# Itga3 Integrin alpha-3 in Cricetulus griseus [G3HJQ8]

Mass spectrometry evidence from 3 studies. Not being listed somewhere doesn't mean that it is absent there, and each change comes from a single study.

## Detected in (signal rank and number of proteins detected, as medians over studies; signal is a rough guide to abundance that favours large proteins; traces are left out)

• V79 cells: rank 1100 of 2200 (1 study)
• CHO-K1 cells: rank 2100 of 5000 (2 studies, 2000 to 2100)
• CHO-K1GS cells: rank 3200 of 4700 (1 study)